## pfkA1 – ATP-dependent 6-phosphofructokinase 1, Bacteroides thetaiotaomicron

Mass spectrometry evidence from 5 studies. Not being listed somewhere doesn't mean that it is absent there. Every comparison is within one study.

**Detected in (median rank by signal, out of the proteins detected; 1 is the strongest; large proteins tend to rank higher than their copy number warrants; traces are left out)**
cultured cells; rank 290 of 1900 (4 studies, 170 to 550)
cultured cells (Bacteroides thetaiotaomicron with Agathobacter rectalis); rank 340 of 2000 (1 study)

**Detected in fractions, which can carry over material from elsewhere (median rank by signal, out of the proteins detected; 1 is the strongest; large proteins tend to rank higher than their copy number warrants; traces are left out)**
cultured cells, membranes; rank 880 of 3200 (1 study)

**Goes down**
whole cells of Bacteroides thetaiotaomicron VPI-5482 | BT1221 (G6PDH) deletion vs wild type | 2-fold (n=6)